Title: NDUFV1 – NADH dehydrogenase [ubiquinone] flavoprotein 1, mitochondrial, Gallus gallus

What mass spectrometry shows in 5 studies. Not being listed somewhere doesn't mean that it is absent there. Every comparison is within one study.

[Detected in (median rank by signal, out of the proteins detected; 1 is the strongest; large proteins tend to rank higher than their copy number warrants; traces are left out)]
liver	#600 of 3300 (2 studies, 350 to 860)
brain	#900 of 6300 (1 study)
DT40 cells	#1600 of 5100 (2 studies, 1500 to 1600)